## NP_001034376.2 acetyl-CoA acetyltransferase, cytosolic, Gallus gallus

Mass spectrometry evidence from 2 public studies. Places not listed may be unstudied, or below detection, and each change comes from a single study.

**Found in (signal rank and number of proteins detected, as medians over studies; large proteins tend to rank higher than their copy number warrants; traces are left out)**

DF-1 cells (Gallus gallus with Infectious bursal disease virus) [no. 420 of 2900 (1 study)]
DF-1 cells [no. 430 of 2800 (1 study)]
upper beak epithelium [no. 470 of 1500 (1 study)]
egg tooth [no. 540 of 1400 (1 study)]